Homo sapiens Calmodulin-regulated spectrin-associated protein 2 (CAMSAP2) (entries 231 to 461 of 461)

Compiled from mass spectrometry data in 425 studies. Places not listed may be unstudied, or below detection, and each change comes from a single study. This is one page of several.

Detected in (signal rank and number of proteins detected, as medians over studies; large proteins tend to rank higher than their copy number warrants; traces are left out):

placenta barrier model: no. 4100 of 7000 (1 study)
iPSC-derived cardiomyocytes: no. 4500 of 8800 (2 studies, 1800 to 7300)
U251 cells: no. 4000 of 6600 (2 studies, 3800 to 4200)
organotypic epidermis: no. 4000 of 6700 (1 study)
DLD-1 cells: no. 4600 of 8900 (3 studies, 4600 to 5000)
LPS141 cells: no. 4400 of 8200 (1 study)
AML cells: no. 4000 of 6600 (1 study)
low-grade serous ovarian carcinoma cell lines: no. 3600 of 5500 (1 study)
pancreatic tumor: no. 4500 of 8200 (2 studies, 4200 to 4900)
dermal microvascular endothelial cells: no. 4100 of 6700 (2 studies, 3700 to 4400)
iPSC-derived microglia: no. 4000 of 6500 (1 study)
Ishikawa cells: no. 4200 of 6800 (1 study)
PANC-1 cells: no. 4300 of 7200 (4 studies, 2600 to 4400)
Ewing sarcoma xenograft tumors (Homo sapiens with Mus musculus): no. 3800 of 5600 (1 study)
synovial fibroblasts: no. 3900 of 6000 (1 study)
HT-29 cells: no. 4600 of 8300 (4 studies, 2400 to 6100)
SW480 cells: no. 4600 of 8200 (2 studies, 3600 to 5600)
WM239A cells: no. 4300 of 7200 (1 study)
A431 cells: no. 4600 of 8000 (2 studies, 4500 to 4700)
BLM cells: no. 4600 of 7700 (1 study)
BE(2)-C cells: no. 4500 of 7400 (1 study)
Flp-In 293 cells: no. 4600 of 7700 (1 study)
lung: no. 5200 of 9800 (2 studies, 5100 to 5300)
SK-MEL-2 cells: no. 4300 of 6600 (1 study)
293T cells: no. 4600 of 7600 (1 study)
iPSC-derived endothelial cells: no. 4400 of 6700 (1 study)
Huh7 cells (Homo sapiens with Severe acute respiratory syndrome coronavirus 2): no. 4700 of 7600 (1 study)
2-cell embryo: no. 4200 of 6100 (1 study)
liver sinusoidal endothelial cells: no. 4500 of 6800 (1 study)
293T cells (Homo sapiens with Severe acute respiratory syndrome coronavirus 2): no. 4700 of 7600 (1 study)
synovial membrane: no. 4600 of 7000 (1 study)
neural stem cells: no. 5000 of 8400 (2 studies, 4500 to 5500)
HFFF2 cells (Homo sapiens with Human betaherpesvirus 5): no. 4500 of 6800 (1 study)
SNU-387 cells: no. 4400 of 6300 (2 studies, 3300 to 5400)
cholangiocytes: no. 4800 of 7500 (1 study)
LP-1 cells: no. 5100 of 8100 (1 study)
EBC-1 cells: no. 4700 of 7100 (1 study)
SEM cells: no. 5200 of 8100 (1 study)
iPSC-derived macrophages: no. 5500 of 9100 (1 study)
Calu-3 cells (Homo sapiens with Severe acute respiratory syndrome coronavirus 2): no. 5000 of 7500 (2 studies, 5000 to 5100)
head and neck squamous cell carcinoma tumor: no. 5600 of 9200 (1 study)
T-REx-293 cells: no. 5500 of 8900 (1 study)
BT-474 cells: no. 5100 of 7700 (2 studies, 3800 to 6500)
OV231 cells: no. 5000 of 7200 (1 study)
lymphoma cell lines: no. 5700 of 9100 (1 study)
NCI-H2030 cells: no. 5300 of 7900 (1 study)
Caco-2 cells (Homo sapiens with Severe acute respiratory syndrome coronavirus 2): no. 5200 of 7400 (1 study)
HepG2 cells: no. 5600 of 8400 (4 studies, 3300 to 5800)
cultured cancer cells: no. 5700 of 8300 (1 study)
HEK293 Flp-In cells: no. 5900 of 8400 (1 study)
Merkel cell carcinoma xenograft tumor (Homo sapiens with Mus musculus): no. 7200 of 11000 (1 study)

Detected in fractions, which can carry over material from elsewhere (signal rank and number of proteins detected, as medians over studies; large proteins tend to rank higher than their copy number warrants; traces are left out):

fibroblasts, organelles (Homo sapiens with Murine respirovirus): no. 890 of 6700 (1 study)
fibroblasts, organelles: no. 930 of 6700 (1 study)
angular gyrus, sarkosyl-insoluble fraction: no. 1000 of 7500 (1 study)
fibroblasts, cytosol: no. 1000 of 6100 (1 study)
fibroblasts, cytosol (Homo sapiens with Murine respirovirus): no. 1000 of 5900 (1 study)
HEK293T cells, FUS droplets: no. 710 of 2400 (1 study)
hippocampus, lysis buffer extract: no. 1000 of 4300 (1 study)
cerebral cortex, synaptoneurosomes: no. 1400 of 5400 (1 study)
fibroblasts, nucleus (Homo sapiens with Murine respirovirus): no. 1900 of 6600 (1 study)
fibroblasts, nucleus: no. 1900 of 6600 (1 study)

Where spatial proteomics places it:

nucleus (UniProt gives cytoplasm and cytoskeleton): U2OS cells, Flp-In 293 cells, CFBE41o- cells

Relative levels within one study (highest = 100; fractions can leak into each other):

autonomic ganglia cancer cell lines 100, kidney cancer cell lines 93, thyroid cancer cells 90, pleura cancer cell lines 76, down to haematopoietic and lymphoid cancer cell lines 36
MDA-MB-157 cells 100, BT-20 cells 69, CAL-51 cells 69, T47D cells 67, down to HCC1419 cells 42
SUP-B15 cells 100, 697 cells 59, Kasumi-2 cells 51, HAL-01 cells 48, down to KARPAS-45 cells 10
TT cells 100, COR-L24 cells 7, KYSE-270 cells 4, SU.86.86 cells 3
SK-N-AS cells 100, CAL-33 cells 86, HEK293T cells 52, Jurkat cells 21
SNU-182 cells 100, PH5CH hepatocytes 81, HLF cells 61, PLC/PRF/5 cells 43, down to HepG2 cells 13
SK-MEL-147 cells 100, NCI-H1975 cells 39, SK-MEL-2 cells 38, LPS141 cells 37, down to K562 cells 6
MIA PaCa-2 cells 100, PANC-1 cells 73, SW1990 cells 61, Panc 10.05 cells 53, down to HPAC cells 34
SNU-182 cells 100, PH5CH cells 81, PH5CM-LTb1 cells 68, PH5CH-LTm cells 65, down to HepG2 cells 13

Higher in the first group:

10-week cortical organoids differentiated from human induced pluripotent stem cells vs human induced pluripotent stem cells (UCLiOO017-A-1 line) | cortical organoids (IDMA medium) vs undifferentiated iPSCs | 8.4× (n=3)
10-week cortical organoids differentiated from human induced pluripotent stem cells vs human induced pluripotent stem cells (UCLiOO017-A-1 line) | cortical organoids (BrainPhys medium) vs undifferentiated iPSCs | 4.2× (n=3)
human neural stem cells differentiated in culture for 14 days vs human neural stem cells in culture | 14 days of differentiation (PBS) vs undifferentiated | 1.8× (n=3)
human HEK293T cells | miR-34a vs negative control siRNA | 1.3× (n=5)
human HEK293T cells | abasic-modified miR-34a vs negative control siRNA | 1.3× (n=5)
human HT-1080 fibrosarcoma cells | elesclomol with CuCl2 vs vehicle (DMSO) | 1.3× (n=3)
H9 human embryonic stem cells differentiating into induced neurons by NGN2 induction | day 12 vs day 0 of neuronal differentiation | 1.3× (n=2)
human iPSC-derived NGN2-induced glial-free excitatory neurons (igNeurons) differentiated from iPSCs | 9 days of differentiation vs undifferentiated iPSCs | 6.2× (n=3)
human iPSC-derived NGN2-induced glial-free excitatory neurons (igNeurons) differentiated from iPSCs | day 15 vs day 9 of differentiation | 1.6× (n=3)
human iPSC-derived NGN2-induced glial-free excitatory neurons (igNeurons) differentiated from iPSCs | day 40 neurons vs undifferentiated iPSCs | 12× (n=3)
human iPSC-derived cells carrying doxycycline-inducible NGN2, cultured feeder-free | day 7 of neuronal induction vs undifferentiated iPSCs | 3.4× (n=3)
human iPSC-derived cells carrying doxycycline-inducible NGN2, cultured feeder-free | day 14 of neuronal induction vs undifferentiated iPSCs | 3.5× (n=3)
human iPSC-derived endothelial cells vs human induced pluripotent stem cells | iPSC-derived endothelial cells (day 21) vs undifferentiated iPSCs | 2.4× (n=3)
human induced pluripotent stem cells differentiated into keratinocytes in culture | day 17 of differentiation vs day 0 | 1.7× (n=5)
human KOLF2.1J iPSCs differentiated into neurons in culture | day 7 of neuronal differentiation vs undifferentiated iPSCs | 1.9× (n=5)
human KOLF2.1J iPSCs differentiated into neurons in culture | day 10 of neuronal differentiation vs undifferentiated iPSCs | 4.1× (n=5)
human KOLF2.1J iPSCs differentiated into neurons in culture | day 14 of neuronal differentiation vs undifferentiated iPSCs | 4.6× (n=5)
human KOLF2.1J iPSCs differentiated into neurons in culture | day 21 of neuronal differentiation vs undifferentiated iPSCs | 5.2× (n=5)
human KOLF2.1J iPSCs differentiated into neurons in culture | day 28 of neuronal differentiation vs undifferentiated iPSCs | 5.5× (n=5)
human KGN granulosa tumor cells | PUM2 siRNA vs non-targeting siRNA | 1.8× (n=3)
human KM-12 colorectal cancer cells | 100 nM CG-428 (2 h) vs DMSO | 1.5× (n=3)
human LUHMES cells differentiated towards neurons in culture | day 15 of differentiation vs day 0, wild type | 2.6× (n=3)
human RC-K8 lymphoma cell clones | ZNF217 knockout vs wild type | 1.5× (n=4)
human SH-SY5Y neuroblastoma cells | retinoic acid (7 days) vs vehicle | quantified only in RA 7 d (n=3)

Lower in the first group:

human 1BR3-hTERT immortalized fibroblasts | 6 Gy irradiation (48 h) vs untreated, in PBRM1 knockout cells | 1.3× (n=2)
human 22Rv1 prostate cancer cells vs human RWPE-1 benign prostate epithelial cells | 22Rv1 prostate cancer cells vs benign RWPE-1 cells, both in MEM | 1.7× (n=3)
human acute myeloid leukaemia cells | TGS1 knockdown vs control shRNA | 2.3× (n=3)
human neocortex-derived neuroepithelial stem cell cultures | 120 days of differentiation vs undifferentiated stem cells | 1.7× (n=2)
human HEK293T cells | cPDS vs untreated | 1.6× (n=5)
human HEK293T cells | cysteine-free medium vs complete medium (24 h) | 1.6× (n=4)
human HMC3 microglial cells | narciclasine (24 h) vs DMSO | 1.5× (n=3)
human HMC3 microglial cells | Torin2 (24 h) vs DMSO | 1.8× (n=3)
human induced pluripotent stem cells 201B7 vs human dermal fibroblasts HDF1388 in culture | iPSC 201B7 vs parental dermal fibroblasts | 2.4× (n=3)
immortalized human KM155C25 skeletal muscle satellite cells | differentiation day 2 (48 h) vs proliferating myoblasts (day -1) | 1.3× (n=3)
human LM3 hepatocellular carcinoma cells | MALAT1 knockdown vs negative control | 1.5× (n=3)
human LNCaP prostate cancer cells vs human RWPE-1 benign prostate epithelial cells | LNCaP prostate cancer cells vs benign RWPE-1 cells, both in MEM | 2.1× (n=3)
human MDA-MB-231 triple-negative breast cancer cells | cisplatin-resistant vs cisplatin-sensitive | 1.6× (n=3)
human MDA-MB-231 breast cancer cells vs human MCF-10A breast epithelial cells | MDA-MB-231 triple-negative breast cancer cells vs non-tumorigenic MCF-10A cells | 1.9× (n=9)
human MDA-MB-231 triple-negative breast cancer cells | radioresistant vs parental (radiosensitive) | 1.5× (n=3)
hSYN1::dTomato-positive cells FACS-sorted from telencephalic organoids grown from human H9 dual reporter stem cells | day 120 vs day 40 in hSYN1::dTomato+ neurons | 1.3× (n=3)
human PC-3 prostate cancer cells | long-term zinc treatment vs untreated | 1.9× (n=3)
human WERI-RB1 retinoblastoma cells | etoposide-resistant WERI-ETOR vs parental WERI-RB1 | 1.7× (n=5)

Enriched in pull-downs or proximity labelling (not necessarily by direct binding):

co-immunoprecipitations from human A549-ACE2 cells | anti-SND1 pull-down vs IgG, uninfected cells | 4.8× (n=2)
co-immunoprecipitations from human A549-ACE2 cells | anti-SND1 pull-down vs IgG, SARS-CoV-2 infected cells | 6× (n=2)
anti-FLAG pull-downs from human HEK293T cells | FLAG-SCRIB pull-down vs control pull-down | quantified only in SCRIB bait (n=9)
BioID streptavidin pull-downs from human HEK293T cells | TRMT112-BirA* pull-down vs BirA* alone | 4.1× (n=5)
BioID streptavidin pull-downs from human HEK293T cells | TRMT112-BirA* pull-down vs eGFP-BirA* | 3.5× (n=5)
BioID1 streptavidin pull-downs from human HEK293T cells | BioID1-LRRK2 pull-down vs BioID1 tag alone | 4.4× (n=8)
BioID2 streptavidin pull-downs from human HEK293T cells | BioID2-LRRK2 pull-down vs BioID2 tag alone | 21× (n=9)
miniTurbo streptavidin pull-downs from human HEK293T cells | miniTurbo-LRRK2 pull-down vs miniTurbo tag alone | 3.3× (n=8)
GFP-Trap pull-downs from human hTERT-RPE1 cells stably expressing GFP-WDFY2 vs GFP-Trap pull-downs from human hTERT-RPE1 cells stably expressing GFP | GFP-WDFY2 pull-down vs GFP alone | quantified only in GFP-WDFY2 (n=3)
streptavidin pull-downs of biotinylated proteins from human MCF-10A breast epithelial cells stably expressing BioID fusions | NEK5-BioID pull-down vs empty-vector BioID | quantified only in NEK5-BioID (n=3)
anti-ARID1A co-immunoprecipitations from human UROtsa urothelial cells | ARID1A antibody pull-down vs IgG control | 3.3× (n=3)

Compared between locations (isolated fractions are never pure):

Homo sapiens CD4+ T cells | nucleus vs cytosol, resting cells | 2.3× lower (n=3)
Homo sapiens CD4+ T cells | membrane/organelle fraction vs cytosol, resting cells | 2.1× lower (n=3)
Homo sapiens | fibroblasts vs iPSCs | 1.5× higher (n=3)
Homo sapiens | foreskin fibroblasts vs HS980 embryonic stem cells | 1.4× higher (n=3)
Homo sapiens | HepG2 cells vs PH5CH hepatocytes | 6.3× lower (n=3)
Homo sapiens | HLE cells vs PH5CH hepatocytes | 1.9× lower (n=3)
Homo sapiens | hSYN1::dTomato+ neurons vs SOX2::EGFP+ progenitors at day 40 | 1.9× higher (n=3)
Homo sapiens | hSYN1::dTomato+ neurons vs SOX2::EGFP+ progenitors at day 60 | 1.7× higher (n=3)
Homo sapiens | RKO cells vs iPSCs | 1.3× higher (n=3)

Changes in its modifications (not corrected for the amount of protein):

S1011 phosphorylation (Q08AD1): human cardiac myocytes (HCM) in culture | 10% serum (10 min) vs untreated | 3.9× lower (n=4)
S1011 phosphorylation (Q08AD1): human ML-1 cells | 10% serum (10 min) vs untreated | 2.7× higher (n=4)
S1019 phosphorylation (Q08AD1): human BT-474 cells | 10% serum (10 min) vs untreated | 1.8× higher (n=4)
S1019 phosphorylation (Q08AD1): human HCT116 cells | Salmonella infection (30 min) vs uninfected | 3.3× higher (n=3)
S1019 phosphorylation (Q08AD1): human HCT116 cells | Salmonella infection (2 h) vs uninfected | 2.9× higher (n=3)
S1019 phosphorylation (Q08AD1): human retinal pigment epithelial cells | USP7 inhibitor (2 h) vs untreated | 1.5× higher (n=3)
S1019 phosphorylation (Q08AD1): human retinal pigment epithelial cells | USP7 inhibitor (4 h) vs untreated | 1.5× higher (n=2)
S1019 phosphorylation (Q08AD1): human retinal pigment epithelial cells | okadaic acid vs untreated | 1.6× higher (n=3)
S1019 phosphorylation (Q08AD1): human RPE1 epithelial cells | DYRK1B-SFB overexpression (doxycycline, 36 h) vs DYRK1B control line | 1.7× higher (n=2)
S1019 phosphorylation (Q08AD1): human pluripotent stem cells differentiating into cerebral organoids | 8 days vs 0 min of differentiation | 1.4× higher (n=4)
S1019 phosphorylation (Q08AD1): human SW-480 colorectal adenocarcinoma cells | LB-100 (4 µM, 12 h) vs untreated | 2.9× higher (n=4)
S1148 phosphorylation (Q08AD1): human PANC-1 pancreatic carcinoma cells | vvDD-IL2 vaccinia virus infection vs mock | 1.4× lower (n=4)
S1148 phosphorylation (Q08AD1): human retinal pigment epithelial cells | USP7 inhibitor (4 h) vs untreated | 1.4× lower (n=2)
S1148 phosphorylation (Q08AD1): human pluripotent stem cells differentiating into cerebral organoids | 4 days vs 0 min of differentiation | 1.4× higher (n=4)
S1268 phosphorylation (Q08AD1): human HCT116 cells | Salmonella infection (30 min) vs uninfected | 4× higher (n=3)
S1268 phosphorylation (Q08AD1): human HCT116 cells | Salmonella infection (2 h) vs uninfected | 3× higher (n=3)
S1268 phosphorylation (Q08AD1): differentiated human SGBS adipocytes at day 12 vs human SGBS preadipocytes | differentiated adipocytes (solvent) vs preadipocytes | quantified only in solvent (n=4)
S1268 phosphorylation (Q08AD1): human pluripotent stem cells differentiating into cerebral organoids | 4 days vs 0 min of differentiation | 1.9× higher (n=4)
S1268 phosphorylation (Q08AD1): human pluripotent stem cells differentiating into cerebral organoids | 8 days vs 0 min of differentiation | 2× higher (n=4)
S1276 and/or T1279 phosphorylation (Q08AD1): human U251 glioblastoma cells | 10 µM ALGERNON (72 h) vs untreated | 1.5× higher (n=4)
S1290 phosphorylation (Q08AD1): human cardiac myocytes (HCM) in culture | 10% serum (10 min) vs untreated | 2.1× lower (n=4)
S1311 phosphorylation (Q08AD1): human MIA PaCa-2 pancreatic cancer cells | MRTX1257 (24 h) vs DMSO | 1.4× higher (n=4)
S1313 phosphorylation (Q08AD1): human 5637 bladder cancer cells | hypoxia and glucose deprivation vs normoxia and glucose-replete | 2× higher (n=3)
S1313 phosphorylation (Q08AD1): human A549 cells | HBSS starvation (1 h) vs fed DMEM | 2× higher (n=6)
S1313 phosphorylation (Q08AD1): human BT-474 cells | 10% serum (10 min) vs untreated | 1.9× lower (n=4)
S1313 phosphorylation (Q08AD1): human DLD-1 cells | 10% serum (10 min) vs untreated | 1.8× lower (n=4)
S1313 phosphorylation (Q08AD1): human RPE-1 retinal pigment epithelial cells | DYRK1A(WT)-SFB overexpression vs parental | 2.1× higher (n=4)
S1313 phosphorylation (Q08AD1): human RPE-1 retinal pigment epithelial cells | kinase-dead DYRK1A(K188R)-SFB vs wild-type DYRK1A-SFB overexpression | 1.9× lower (n=4)
S1313 phosphorylation (Q08AD1): human pluripotent stem cells differentiating into cerebral organoids | 8 days vs 0 min of differentiation | 1.4× higher (n=4)
S1319 phosphorylation (Q08AD1): human BT-474 cells | 10% serum (10 min) vs untreated | 1.6× higher (n=4)
S1319 phosphorylation (Q08AD1): human cardiac myocytes (HCM) in culture | 10% serum (10 min) vs untreated | 1.7× higher (n=4)
S1319 phosphorylation (Q08AD1): human retinal pigment epithelial cells | USP7 inhibitor (2 h) vs untreated | 1.3× higher (n=3)
S1319 phosphorylation (Q08AD1): human retinal pigment epithelial cells | USP7 inhibitor (4 h) vs untreated | 1.4× higher (n=2)
S1319 phosphorylation (Q08AD1): human retinal pigment epithelial cells | okadaic acid vs untreated | 1.6× higher (n=3)
S1319 phosphorylation (Q08AD1): human RPE1 epithelial cells | DYRK1B-SFB overexpression (doxycycline, 36 h) vs DYRK1B control line | 1.6× lower (n=2)
S1319 phosphorylation (Q08AD1): human SH-SY5Y neuroblastoma cells, serum-starved for 4 h | insulin (10 nM, 15 min) vs unstimulated | 1.7× lower (n=5)
S1319 phosphorylation (Q08AD1): human SH-SY5Y neuroblastoma cells, serum-starved for 4 h | IGF-1 (10 nM, 15 min) vs unstimulated | 1.7× lower (n=6)
S1319 phosphorylation (Q08AD1): human SH-SY5Y neuroblastoma cells, serum-starved for 4 h | 1Ins analog (10 nM, 15 min) vs unstimulated | 1.7× lower (n=6)
S1319 phosphorylation (Q08AD1): human SW-480 colorectal adenocarcinoma cells | LB-100 (4 µM, 12 h) vs untreated | 1.6× higher (n=4)
S434 phosphorylation (Q08AD1): human DLD-1 cells | 10% serum (10 min) vs untreated | 2.8× higher (n=4)
S439 phosphorylation (Q08AD1): human BT-474 cells | 10% serum (10 min) vs untreated | 14× lower (n=4)
S439 phosphorylation (Q08AD1): human MIA PaCa-2 cells | 10% serum (10 min) vs untreated | 13× lower (n=4)
S439 phosphorylation (Q08AD1): human ML-1 cells | 10% serum (10 min) vs untreated | 10× lower (n=4)
S462 phosphorylation (Q08AD1): human RPE1 epithelial cells | DYRK1B-SFB overexpression (doxycycline, 36 h) vs DYRK1B control line | 1.4× lower (n=2)
S464 phosphorylation (Q08AD1): human 5637 bladder cancer cells | hypoxia and glucose deprivation vs normoxia and glucose-replete | 1.5× higher (n=3)
S464 phosphorylation (Q08AD1): human 59M ovarian cancer cells | CT45 siRNA vs control siRNA, carboplatin | 1.7× lower (n=4)
S464 phosphorylation (Q08AD1): human A549 cells | HBSS starvation (1 h) vs fed DMEM | 1.8× higher (n=6)
S464 phosphorylation (Q08AD1): human HCT116 cells | Salmonella infection (30 min) vs uninfected | 1.6× higher (n=3)
S464 phosphorylation (Q08AD1): human HCT116 cells | Salmonella infection (2 h) vs uninfected | 1.7× higher (n=3)
S464 phosphorylation (Q08AD1): human foreskin fibroblast HFF-1 cells | monkeypox virus infection (24 h) vs mock | 1.5× higher (n=5)
S464 phosphorylation (Q08AD1): human retinal pigment epithelial cells | okadaic acid vs untreated | 1.4× lower (n=3)
S464 phosphorylation (Q08AD1): differentiated human SGBS adipocytes at day 12 vs human SGBS preadipocytes | differentiated adipocytes (solvent) vs preadipocytes | 1.7× higher (n=4)
S464 phosphorylation (Q08AD1): human SW-480 colorectal adenocarcinoma cells | LB-100 (4 µM, 12 h) vs untreated | 1.6× higher (n=4)
S464 phosphorylation (Q08AD1): human WTC11 induced pluripotent stem cells in pluripotency medium | hypertonic shock for 5 min vs untreated control | 2.8× higher (n=4)
S522 phosphorylation (Q08AD1): human 5637 bladder cancer cells | hypoxia and glucose deprivation vs normoxia and glucose-replete | 1.8× higher (n=3)
S522 phosphorylation (Q08AD1): human D425 medulloblastoma cells | Prostetin (250 nM, 1 h) vs DMSO, both stimulated with bFGF | 1.4× lower (n=3)
S522 phosphorylation (Q08AD1): human HCT116 cells | Salmonella infection (2 h) vs uninfected | 1.7× higher (n=3)
S522 phosphorylation (Q08AD1): human OVCAR-8 ovarian cancer cells | brigatinib (2.5 µM, 24 h) vs untreated | 1.5× lower (n=3)
S599 phosphorylation (Q08AD1): human 5637 bladder cancer cells | hypoxia and glucose deprivation vs normoxia and glucose-replete | 1.9× lower (n=3)
S599 phosphorylation (Q08AD1): human 59M ovarian cancer cells | CT45 siRNA vs control siRNA, carboplatin | 1.9× lower (n=4)
S599 phosphorylation (Q08AD1): human OVCAR5 ovarian cancer cells | cisplatin for 24 h vs untreated, V5-CT45 cells | 1.8× lower (n=4)
S599 phosphorylation (Q08AD1): human PANC-1 pancreatic carcinoma cells | vvDD-IL2 vaccinia virus infection vs mock | 1.4× lower (n=4)
S599 phosphorylation (Q08AD1): human pancreatic ductal adenocarcinoma cells | copanlisib plus subasumstat (24 h) vs vehicle control (24 h) | 1.7× lower (n=3)
S599 phosphorylation (Q08AD1): human pluripotent stem cells differentiating into cerebral organoids | 4 days vs 0 min of differentiation | 1.4× lower (n=4)
S599 phosphorylation (Q08AD1): human SW837 colorectal cancer cells | MRTX1257 (24 h) vs DMSO | 1.3× lower (n=4)
S599 phosphorylation (Q08AD1): human SW837 colorectal cancer cells | MRTX1257 (72 h) vs DMSO | 1.5× lower (n=4)
S673 phosphorylation (Q08AD1): human HaCaT cells | 10% serum (10 min) vs untreated | 2× lower (n=4)
S673 phosphorylation (Q08AD1): human ML-1 cells | 10% serum (10 min) vs untreated | 1.7× lower (n=4)
S673 phosphorylation (Q08AD1): differentiated human SGBS adipocytes at day 12 vs human SGBS preadipocytes | differentiated adipocytes (solvent) vs preadipocytes | quantified only in preadipocytes (n=4)
S862 phosphorylation (Q08AD1): human A549-ACE2 cells | SARS-CoV-2 infection (24 h) vs mock | 5.3× higher (n=3)
S862 phosphorylation (Q08AD1): human BL-2 Burkitt lymphoma cells | 30 min anti-IgM stimulation vs unstimulated, both with DMSO solvent | 3.9× higher (n=2)
S862 phosphorylation (Q08AD1): human cardiac myocytes (HCM) in culture | 10% serum (10 min) vs untreated | 42× higher (n=4)
S862 phosphorylation (Q08AD1): human DLD-1 cells | 10% serum (10 min) vs untreated | 71× higher (n=4)
S862 phosphorylation (Q08AD1): human NCI-H358 lung cancer cells | MRTX1257 (24 h) vs DMSO | 2× lower (n=4)
S862 phosphorylation (Q08AD1): human HaCaT cells | 10% serum (10 min) vs untreated | 38× higher (n=4)
S862 phosphorylation (Q08AD1): human SW-480 colorectal adenocarcinoma cells | LB-100 (4 µM, 12 h) vs untreated | 1.5× higher (n=4)
S877 phosphorylation (Q08AD1): human OVCAR-8 ovarian cancer cells | brigatinib (2.5 µM, 24 h) vs untreated | 1.5× higher (n=3)
S936 phosphorylation (Q08AD1): human DLD-1 cells | 10% serum (10 min) vs untreated | 1.8× lower (n=4)
S936 phosphorylation (Q08AD1): human HaCaT cells | 10% serum (10 min) vs untreated | 3.4× lower (n=4)
S936 phosphorylation (Q08AD1): human JMSU1 bladder cancer cells | erdafitinib-resistant vs parental | 3.4× higher (n=3)
S936 phosphorylation (Q08AD1): human MIA PaCa-2 cells | 10% serum (10 min) vs untreated | 4.1× lower (n=4)
S936 phosphorylation (Q08AD1): human ML-1 cells | 10% serum (10 min) vs untreated | 2.7× lower (n=4)
S970 phosphorylation (Q08AD1): human cardiac myocytes (HCM) in culture | 10% serum (10 min) vs untreated | 5.6× lower (n=4)
S970 phosphorylation (Q08AD1): human HaCaT cells | 10% serum (10 min) vs untreated | 6.9× lower (n=4)
S970 phosphorylation (Q08AD1): human MIA PaCa-2 cells | 10% serum (10 min) vs untreated | 11× lower (n=4)
S982 phosphorylation (Q08AD1): human retinal pigment epithelial cells | USP7 inhibitor (4 h) vs untreated | 1.8× higher (n=2)
S982 phosphorylation (Q08AD1): human retinal pigment epithelial cells | okadaic acid vs untreated | 2.3× higher (n=3)
T1279 phosphorylation (Q08AD1): human HCT116 cells | Salmonella infection (30 min) vs uninfected | 4× higher (n=3)
T1279 phosphorylation (Q08AD1): human HCT116 cells | Salmonella infection (2 h) vs uninfected | 3.1× higher (n=3)
T1279 phosphorylation (Q08AD1): human OVCAR5 ovarian cancer cells | cisplatin for 24 h vs untreated, V5 control cells | 2.7× higher (n=4)
T1279 phosphorylation (Q08AD1): human OVCAR5 ovarian cancer cells | cisplatin for 24 h vs untreated, V5-CT45 cells | quantified only in CT45 cisplatin 24h (n=4)
T1426 phosphorylation (Q08AD1): human HaCaT cells | 10% serum (10 min) vs untreated | 14× lower (n=4)
T426 phosphorylation (Q08AD1): human cardiac myocytes (HCM) in culture | 10% serum (10 min) vs untreated | 17× lower (n=4)
T426 phosphorylation (Q08AD1): human DLD-1 cells | 10% serum (10 min) vs untreated | 2.9× lower (n=4)
T426 phosphorylation (Q08AD1): human HaCaT cells | 10% serum (10 min) vs untreated | 5.5× lower (n=4)
T426 phosphorylation (Q08AD1): human ML-1 cells | 10% serum (10 min) vs untreated | 4.8× lower (n=4)
T426 phosphorylation (Q08AD1): human PANC-1 pancreatic carcinoma cells | vvDD-IL2 vaccinia virus infection vs mock | 1.6× lower (n=4)
Y419 phosphorylation (Q08AD1): human cardiac myocytes (HCM) in culture | 10% serum (10 min) vs untreated | 73× lower (n=4)